# Proteome of planktonic Rhodanobacter sp. FW104-10B01 cells grown in NLDM medium at pH 7 (1 to 199 of 1593)

Rhodanobacter species are acid-tolerant, denitrifying Gram-negative bacteria that are abundant in the nitrate- and metal-contaminated subsurface at the Oak Ridge Field Research Center. This strain was grown as free-swimming (planktonic) cells in a medium called NLDM at neutral pH, and its proteins were measured by label-free data-independent acquisition mass spectrometry. It is the unstressed planktonic reference for comparisons with acid, metal and biofilm conditions.

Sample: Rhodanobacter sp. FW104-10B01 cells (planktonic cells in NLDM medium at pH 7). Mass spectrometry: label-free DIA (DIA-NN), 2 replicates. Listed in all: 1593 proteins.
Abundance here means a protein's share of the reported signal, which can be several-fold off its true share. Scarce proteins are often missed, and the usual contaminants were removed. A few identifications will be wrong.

1. cirA_6 – Colicin I receptor [FHOMJJCM_03073]: 82000 ppm
2. FHOMJJCM_03438 – hypothetical protein: 40000 ppm
3. groL – 60 kDa chaperonin [FHOMJJCM_00345]: 34000 ppm
4. tufA_1 – Elongation factor Tu [FHOMJJCM_00960]: 28000 ppm
5. oprF – Outer membrane porin F [FHOMJJCM_01548]: 21000 ppm
6. pal – Peptidoglycan-associated lipoprotein [FHOMJJCM_00724]: 16000 ppm
7. rpoC – DNA-directed RNA polymerase subunit beta' [FHOMJJCM_00969]: 11000 ppm
8. rpoB – DNA-directed RNA polymerase subunit beta [FHOMJJCM_00968]: 9000 ppm
9. FHOMJJCM_01611 – hypothetical protein: 9000 ppm
10. FHOMJJCM_02526 – hypothetical protein: 8700 ppm
11. atpA – ATP synthase subunit alpha [FHOMJJCM_03359]: 8500 ppm
12. rpsA – 30S ribosomal protein S1 [FHOMJJCM_01699]: 8500 ppm
13. btuB_2 – Vitamin B12 transporter BtuB [FHOMJJCM_00161]: 8300 ppm
14. groS – 10 kDa chaperonin [FHOMJJCM_00344]: 8200 ppm
15. dnaK – Chaperone protein DnaK [FHOMJJCM_01710]: 8100 ppm
16. fusA_2 – Elongation factor G [FHOMJJCM_00972]: 8000 ppm
17. atpD1 – ATP synthase subunit beta 1 [FHOMJJCM_03357]: 7500 ppm
18. bfrD – putative TonB-dependent receptor BfrD [FHOMJJCM_00850]: 7400 ppm
19. gdhB – NAD-specific glutamate dehydrogenase [FHOMJJCM_01273]: 7400 ppm
20. rpoA – DNA-directed RNA polymerase subunit alpha [FHOMJJCM_00999]: 7200 ppm
21. mip_1 – Outer membrane protein MIP [FHOMJJCM_01921]: 6800 ppm
22. pnp – Polyribonucleotide nucleotidyltransferase [FHOMJJCM_01477]: 6700 ppm
23. hup – DNA-binding protein HU [FHOMJJCM_01950]: 6400 ppm
24. FHOMJJCM_02399 – hypothetical protein: 6100 ppm
25. FHOMJJCM_02680 – hypothetical protein: 5800 ppm
26. fiu – Catecholate siderophore receptor Fiu [FHOMJJCM_01205]: 5700 ppm
27. pilE_2 – Fimbrial protein [FHOMJJCM_00921]: 5600 ppm
28. nrdA – Ribonucleoside-diphosphate reductase 1 subunit alpha [FHOMJJCM_03186]: 5500 ppm
29. exbB_1 – Biopolymer transport protein ExbB [FHOMJJCM_00007]: 5400 ppm
30. FHOMJJCM_03365 – hypothetical protein: 5100 ppm
31. cspA_4 – Major cold shock protein CspA [FHOMJJCM_03560]: 4900 ppm
32. rpsG – 30S ribosomal protein S7 [FHOMJJCM_00971]: 4800 ppm
33. pilQ – Type IV pilus biogenesis and competence protein PilQ [FHOMJJCM_02922]: 4800 ppm
34. frzE – Gliding motility regulatory protein [FHOMJJCM_00863]: 4800 ppm
35. rpsD – 30S ribosomal protein S4 [FHOMJJCM_00998]: 4700 ppm
36. acn – Aconitate hydratase A [FHOMJJCM_01525]: 4700 ppm
37. tig – Trigger factor [FHOMJJCM_01955]: 4500 ppm
38. FHOMJJCM_01653 – hypothetical protein: 4500 ppm
39. rpsB – 30S ribosomal protein S2 [FHOMJJCM_01039]: 4000 ppm
40. aceE – Pyruvate dehydrogenase E1 component [FHOMJJCM_03061]: 3900 ppm
41. hvrA_2 – Trans-acting regulatory protein HvrA [FHOMJJCM_00825]: 3800 ppm
42. ahcY – Adenosylhomocysteinase [FHOMJJCM_02879]: 3800 ppm
43. rplL – 50S ribosomal protein L7/L12 [FHOMJJCM_00967]: 3700 ppm
44. FHOMJJCM_02626 – hypothetical protein: 3700 ppm
45. fhuA – Ferrichrome-iron receptor [FHOMJJCM_01144]: 3600 ppm
46. rplJ – 50S ribosomal protein L10 [FHOMJJCM_00966]: 3600 ppm
47. tsf – Elongation factor Ts [FHOMJJCM_01038]: 3600 ppm
48. rplD – 50S ribosomal protein L4 [FHOMJJCM_00976]: 3600 ppm
49. prpD – 2-methylcitrate dehydratase [FHOMJJCM_01547]: 3500 ppm
50. rplI – 50S ribosomal protein L9 [FHOMJJCM_01185]: 3500 ppm
51. rplC – 50S ribosomal protein L3 [FHOMJJCM_00975]: 3400 ppm
52. rplA – 50S ribosomal protein L1 [FHOMJJCM_00965]: 3300 ppm
53. rpsH – 30S ribosomal protein S8 [FHOMJJCM_00989]: 3200 ppm
54. sucC – Succinate--CoA ligase [FHOMJJCM_00702]: 3200 ppm
55. ahpC – Alkyl hydroperoxide reductase subunit C [FHOMJJCM_01541]: 3200 ppm
56. gapA – Glyceraldehyde-3-phosphate dehydrogenase A [FHOMJJCM_00541]: 3200 ppm
57. cirA_1 – Colicin I receptor [FHOMJJCM_00407]: 3100 ppm
58. FHOMJJCM_03263 – hypothetical protein: 2800 ppm
59. rplE – 50S ribosomal protein L5 [FHOMJJCM_00987]: 2800 ppm
60. rplB – 50S ribosomal protein L2 [FHOMJJCM_00978]: 2800 ppm
61. fyuA_1 – Pesticin receptor [FHOMJJCM_00169]: 2700 ppm
62. FHOMJJCM_00546 – hypothetical protein: 2700 ppm
63. putA – Bifunctional protein PutA [FHOMJJCM_00271]: 2700 ppm
64. FHOMJJCM_02071 – hypothetical protein: 2600 ppm
65. sucA – 2-oxoglutarate dehydrogenase E1 component [FHOMJJCM_01492]: 2600 ppm
66. btuB_4 – Vitamin B12 transporter BtuB [FHOMJJCM_00698]: 2500 ppm
67. lapB_1 – Lipopolysaccharide assembly protein B [FHOMJJCM_00005]: 2500 ppm
68. lpd_1 – Dihydrolipoyl dehydrogenase [FHOMJJCM_01490]: 2500 ppm
69. acsA – Acetyl-coenzyme A synthetase [FHOMJJCM_00014]: 2500 ppm
70. rpsJ – 30S ribosomal protein S10 [FHOMJJCM_00974]: 2500 ppm
71. rplK – 50S ribosomal protein L11 [FHOMJJCM_00964]: 2400 ppm
72. bamA – Outer membrane protein assembly factor BamA [FHOMJJCM_01031]: 2400 ppm
73. mcpQ – Methyl-accepting chemotaxis protein McpQ [FHOMJJCM_00862]: 2400 ppm
74. zwf – Glucose-6-phosphate 1-dehydrogenase [FHOMJJCM_00125]: 2400 ppm
75. fadN – putative 3-hydroxyacyl-CoA dehydrogenase [FHOMJJCM_01667]: 2300 ppm
76. acpP – Acyl carrier protein [FHOMJJCM_01446]: 2300 ppm
77. rpsQ – 30S ribosomal protein S17 [FHOMJJCM_00984]: 2300 ppm
78. rplS – 50S ribosomal protein L19 [FHOMJJCM_01193]: 2300 ppm
79. secA – Protein translocase subunit SecA [FHOMJJCM_02834]: 2300 ppm
80. dnaN – DNA polymerase III subunit beta [FHOMJJCM_00002]: 2300 ppm
81. rpsI – 30S ribosomal protein S9 [FHOMJJCM_02966]: 2200 ppm
82. trg_2 – Methyl-accepting chemotaxis protein III [FHOMJJCM_02564]: 2200 ppm
83. FHOMJJCM_03269 – hypothetical protein: 2200 ppm
84. fcuA – Ferrichrome receptor FcuA [FHOMJJCM_02315]: 2200 ppm
85. sucB – Dihydrolipoyllysine-residue succinyltransferase component of 2-oxoglutarate dehydrogenase complex [FHOMJJCM_01491]: 2200 ppm
86. rplN – 50S ribosomal protein L14 [FHOMJJCM_00985]: 2200 ppm
87. fyuA_2 – Pesticin receptor [FHOMJJCM_00807]: 2200 ppm
88. fliC – B-type flagellin [FHOMJJCM_02603]: 2100 ppm
89. sodB – Superoxide dismutase [FHOMJJCM_02531]: 2100 ppm
90. rpsP – 30S ribosomal protein S16 [FHOMJJCM_01190]: 2100 ppm
91. degQ – Periplasmic pH-dependent serine endoprotease DegQ [FHOMJJCM_01912]: 2100 ppm
92. metK – S-adenosylmethionine synthase [FHOMJJCM_02867]: 2100 ppm
93. clpB – Chaperone protein ClpB [FHOMJJCM_00708]: 2100 ppm
94. rplP – 50S ribosomal protein L16 [FHOMJJCM_00982]: 2000 ppm
95. tufA_2 – Elongation factor Tu [FHOMJJCM_00973]: 2000 ppm
96. pepO_2 – Neutral endopeptidase [FHOMJJCM_01116]: 2000 ppm
97. fda – Fructose-bisphosphate aldolase class 1 [FHOMJJCM_00545]: 2000 ppm
98. FHOMJJCM_01485 – 18 kDa heat shock protein: 2000 ppm
99. dat – Diaminobutyrate--2-oxoglutarate aminotransferase [FHOMJJCM_01084]: 1900 ppm
100. rplV – 50S ribosomal protein L22 [FHOMJJCM_00980]: 1900 ppm
101. rplM – 50S ribosomal protein L13 [FHOMJJCM_02967]: 1900 ppm
102. rpsF – 30S ribosomal protein S6 [FHOMJJCM_01183]: 1900 ppm
103. zraR_2 – Transcriptional regulatory protein ZraR [FHOMJJCM_02568]: 1900 ppm
104. FHOMJJCM_02677 – Aminopeptidase S: 1900 ppm
105. rpsO – 30S ribosomal protein S15 [FHOMJJCM_01476]: 1800 ppm
106. argD – Acetylornithine/succinyldiaminopimelate aminotransferase [FHOMJJCM_01059]: 1800 ppm
107. cspA_3 – Major cold shock protein CspA [FHOMJJCM_02341]: 1800 ppm
108. nusA – Transcription termination/antitermination protein NusA [FHOMJJCM_01472]: 1800 ppm
109. rpsC – 30S ribosomal protein S3 [FHOMJJCM_00981]: 1800 ppm
110. rpsE – 30S ribosomal protein S5 [FHOMJJCM_00992]: 1800 ppm
111. aarA_2 – Citrate synthase [FHOMJJCM_02929]: 1800 ppm
112. exbD_1 – Biopolymer transport protein ExbD [FHOMJJCM_00008]: 1800 ppm
113. FHOMJJCM_00269 – Putative outer membrane protein: 1800 ppm
114. infB – Translation initiation factor IF-2 [FHOMJJCM_01473]: 1800 ppm
115. ndk – Nucleoside diphosphate kinase [FHOMJJCM_01665]: 1800 ppm
116. eno – Enolase [FHOMJJCM_01976]: 1800 ppm
117. edd – Phosphogluconate dehydratase [FHOMJJCM_00123]: 1800 ppm
118. rplQ – 50S ribosomal protein L17 [FHOMJJCM_01000]: 1700 ppm
119. lpdA – Dihydrolipoyl dehydrogenase [FHOMJJCM_03037]: 1700 ppm
120. htpG – Chaperone protein HtpG [FHOMJJCM_02328]: 1700 ppm
121. nusG – Transcription termination/antitermination protein NusG [FHOMJJCM_00963]: 1700 ppm
122. serA – D-3-phosphoglycerate dehydrogenase [FHOMJJCM_01054]: 1700 ppm
123. rne – Ribonuclease E [FHOMJJCM_01727]: 1600 ppm
124. rpmA – 50S ribosomal protein L27 [FHOMJJCM_02249]: 1600 ppm
125. rpoD – RNA polymerase sigma factor RpoD [FHOMJJCM_00234]: 1600 ppm
126. ppiB – putative peptidyl-prolyl cis-trans isomerase [FHOMJJCM_01534]: 1600 ppm
127. eda – KHG/KDPG aldolase [FHOMJJCM_00122]: 1500 ppm
128. dpp5_3 – Dipeptidyl-peptidase 5 [FHOMJJCM_00723]: 1500 ppm
129. dmdC – 3-methylmercaptopropionyl-CoA dehydrogenase [FHOMJJCM_02799]: 1500 ppm
130. recA – Protein RecA [FHOMJJCM_02298]: 1500 ppm
131. sdhA_2 – Succinate dehydrogenase flavoprotein subunit [FHOMJJCM_02065]: 1500 ppm
132. dacC – D-alanyl-D-alanine carboxypeptidase DacC [FHOMJJCM_00401]: 1500 ppm
133. typA – GTP-binding protein TypA/BipA [FHOMJJCM_01527]: 1500 ppm
134. FHOMJJCM_00853 – hypothetical protein: 1400 ppm
135. rho – Transcription termination factor Rho [FHOMJJCM_03114]: 1400 ppm
136. dapb2_2 – Dipeptidyl aminopeptidase BII [FHOMJJCM_01554]: 1400 ppm
137. narG – Respiratory nitrate reductase 1 alpha chain [FHOMJJCM_02497]: 1400 ppm
138. FHOMJJCM_01067 – hypothetical protein: 1400 ppm
139. rplF – 50S ribosomal protein L6 [FHOMJJCM_00990]: 1400 ppm
140. acdA – Acyl-CoA dehydrogenase [FHOMJJCM_01277]: 1400 ppm
141. rpsU – 30S ribosomal protein S21 [FHOMJJCM_00291]: 1400 ppm
142. rplR – 50S ribosomal protein L18 [FHOMJJCM_00991]: 1400 ppm
143. hicd – Homoisocitrate dehydrogenase [FHOMJJCM_02284]: 1400 ppm
144. lon – Lon protease [FHOMJJCM_01952]: 1400 ppm
145. hvrA_1 – Trans-acting regulatory protein HvrA [FHOMJJCM_00425]: 1400 ppm
146. etfB – Electron transfer flavoprotein subunit beta [FHOMJJCM_00590]: 1400 ppm
147. gcvT – Aminomethyltransferase [FHOMJJCM_00597]: 1400 ppm
148. ettA – Energy-dependent translational throttle protein EttA [FHOMJJCM_00771]: 1400 ppm
149. rpsM – 30S ribosomal protein S13 [FHOMJJCM_00996]: 1300 ppm
150. gcvH – Glycine cleavage system H protein [FHOMJJCM_00598]: 1300 ppm
151. rplX – 50S ribosomal protein L24 [FHOMJJCM_00986]: 1300 ppm
152. FHOMJJCM_00015 – hypothetical protein: 1300 ppm
153. rplY – 50S ribosomal protein L25 [FHOMJJCM_00953]: 1300 ppm
154. dcp_1 – Dipeptidyl carboxypeptidase [FHOMJJCM_00265]: 1300 ppm
155. aceF – Dihydrolipoyllysine-residue acetyltransferase component of pyruvate dehydrogenase complex [FHOMJJCM_03038]: 1300 ppm
156. alaS – Alanine--tRNA ligase [FHOMJJCM_02296]: 1300 ppm
157. dksA – RNA polymerase-binding transcription factor DksA [FHOMJJCM_01204]: 1300 ppm
158. mdh – Malate dehydrogenase [FHOMJJCM_01538]: 1300 ppm
159. alaA – Glutamate-pyruvate aminotransferase AlaA [FHOMJJCM_03065]: 1300 ppm
160. clp – CRP-like protein Clp [FHOMJJCM_02977]: 1300 ppm
161. ldh – Leucine dehydrogenase [FHOMJJCM_02237]: 1300 ppm
162. rpsL – 30S ribosomal protein S12 [FHOMJJCM_00970]: 1200 ppm
163. maeB – NADP-dependent malic enzyme [FHOMJJCM_03062]: 1200 ppm
164. pykA – Pyruvate kinase II [FHOMJJCM_00543]: 1200 ppm
165. FHOMJJCM_00630 – hypothetical protein: 1200 ppm
166. dapE_1 – putative succinyl-diaminopimelate desuccinylase [FHOMJJCM_00627]: 1200 ppm
167. guaB – Inosine-5'-monophosphate dehydrogenase [FHOMJJCM_01657]: 1200 ppm
168. bamD – Outer membrane protein assembly factor BamD [FHOMJJCM_00705]: 1200 ppm
169. tolC – Outer membrane protein TolC [FHOMJJCM_00361]: 1200 ppm
170. nqo3 – NADH-quinone oxidoreductase chain 3 [FHOMJJCM_01462]: 1200 ppm
171. FHOMJJCM_01342 – hypothetical protein: 1200 ppm
172. hemN_1 – Oxygen-independent coproporphyrinogen III oxidase [FHOMJJCM_00531]: 1200 ppm
173. FHOMJJCM_02577 – hypothetical protein: 1200 ppm
174. prc – Tail-specific protease [FHOMJJCM_00405]: 1200 ppm
175. ppsA – Phosphoenolpyruvate synthase [FHOMJJCM_01928]: 1200 ppm
176. sphR – Alkaline phosphatase synthesis transcriptional regulatory protein SphR [FHOMJJCM_00880]: 1200 ppm
177. cspA_2 – Major cold shock protein CspA [FHOMJJCM_02339]: 1100 ppm
178. mmgC_1 – Acyl-CoA dehydrogenase [FHOMJJCM_01270]: 1100 ppm
179. gcvP – Glycine dehydrogenase (decarboxylating) [FHOMJJCM_01577]: 1100 ppm
180. rplO – 50S ribosomal protein L15 [FHOMJJCM_00994]: 1100 ppm
181. ftsA_2 – Cell division protein FtsA [FHOMJJCM_02926]: 1100 ppm
182. prpC – 2-methylcitrate synthase [FHOMJJCM_01544]: 1100 ppm
183. proS – Proline--tRNA ligase [FHOMJJCM_00826]: 1100 ppm
184. clpX – ATP-dependent Clp protease ATP-binding subunit ClpX [FHOMJJCM_01953]: 1100 ppm
185. gabD_2 – Succinate-semialdehyde dehydrogenase [FHOMJJCM_02107]: 1100 ppm
186. purA – Adenylosuccinate synthetase [FHOMJJCM_01561]: 1100 ppm
187. FHOMJJCM_03251 – hypothetical protein: 1100 ppm
188. ppiD – Peptidyl-prolyl cis-trans isomerase D [FHOMJJCM_01947]: 1100 ppm
189. surA – Chaperone SurA [FHOMJJCM_02828]: 1100 ppm
190. walR – Transcriptional regulatory protein WalR [FHOMJJCM_01487]: 1100 ppm
191. fadJ – Fatty acid oxidation complex subunit alpha [FHOMJJCM_01917]: 1100 ppm
192. aspS – Aspartate--tRNA ligase [FHOMJJCM_00712]: 1100 ppm
193. slp_2 – Outer membrane protein slp [FHOMJJCM_01435]: 1100 ppm
194. ileS – Isoleucine--tRNA ligase [FHOMJJCM_01244]: 1100 ppm
195. clpA – ATP-dependent Clp protease ATP-binding subunit ClpA [FHOMJJCM_01598]: 1100 ppm
196. petA – Ubiquinol-cytochrome c reductase iron-sulfur subunit [FHOMJJCM_02542]: 1100 ppm
197. thrS – Threonine--tRNA ligase [FHOMJJCM_01045]: 1100 ppm
198. thlA – Acetyl-CoA acetyltransferase [FHOMJJCM_02241]: 1100 ppm
199. fyuA_3 – Pesticin receptor [FHOMJJCM_01529]: 1100 ppm

TonB-dependent outer membrane receptors (CirA, BtuB, BfrD, Fiu, FhuA) and their ExbB energizing partner rank high, beside the usual abundant proteins GroEL, elongation factor Tu, RNA polymerase subunits and ribosomal proteins. The outer membrane porin OprF and the peptidoglycan-associated lipoprotein Pal are also near the top. Several of the most abundant proteins are unannotated hypothetical proteins.